Title: TG 22:4_22:6_22:6

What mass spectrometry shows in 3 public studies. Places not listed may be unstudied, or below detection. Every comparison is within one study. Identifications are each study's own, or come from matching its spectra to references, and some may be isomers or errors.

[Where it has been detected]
  retina (Mus musculus)	1 study
  liver (Mus musculus)	1 study
  liver tumor (Mus musculus)	1 study

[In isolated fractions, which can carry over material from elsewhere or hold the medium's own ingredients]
  heart, mitochondria (Mus musculus)	1 study